# fabp1b.1 Fatty acid binding protein 1-B.1 in Danio rerio

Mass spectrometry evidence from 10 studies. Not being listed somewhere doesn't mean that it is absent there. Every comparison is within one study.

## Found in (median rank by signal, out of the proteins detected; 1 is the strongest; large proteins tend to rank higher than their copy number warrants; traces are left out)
• gut; no. 13 of 480 (1 study)
• embryo; no. 390 of 4600 (2 studies, 310 to 470)
• larva; no. 410 of 3500 (2 studies, 240 to 590)
• brain; no. 210 of 710 (1 study)
• testis; no. 540 of 1100 (1 study)
• liver; no. 1100 of 3000 (2 studies, 78 to 2100)
• gastrointestinal tract; no. 1100 of 1700 (1 study)
• larval trunk; no. 3200 of 5700 (1 study)